# Oryza sativa 2ODD33, Homoarginine-6-hydroxylase 2-ODD-233

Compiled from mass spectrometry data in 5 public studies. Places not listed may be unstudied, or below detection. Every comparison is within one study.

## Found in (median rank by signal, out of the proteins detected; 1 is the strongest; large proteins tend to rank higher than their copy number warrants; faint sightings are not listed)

  seed: no. 1200 of 6000 (1 study)
  leaf (Oryza sativa with Magnaporthe oryzae): no. 1300 of 2300 (1 study)
  leaf: no. 3400 of 7700 (4 studies, 1200 to 6900)
  seedling: no. 2700 of 4200 (1 study)

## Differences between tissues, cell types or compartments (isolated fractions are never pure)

  seed vs leaf, in Oryza sativa: 2.3-fold higher (n=3)